**Pseudomonas aeruginosa Probable transcriptional regulator (PA2766)**

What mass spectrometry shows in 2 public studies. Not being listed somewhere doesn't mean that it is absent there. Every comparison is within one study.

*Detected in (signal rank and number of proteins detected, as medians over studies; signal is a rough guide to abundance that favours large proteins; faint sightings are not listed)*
- cultured cells (Pseudomonas aeruginosa with Pseudomonas phage WCHPA-P1): no. 2100 of 3400 (1 study)

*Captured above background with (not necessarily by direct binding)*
- 50 µM D3 probe enrichment vs DMSO — streptavidin enrichments of D3 probe-labelled proteins from Pseudomonas aeruginosa PAO1 cells — 2x (n=4)
- 100 µM D3 probe enrichment vs DMSO — streptavidin enrichments of D3 probe-labelled proteins from Pseudomonas aeruginosa PAO1 cells — 2.5x (n=4)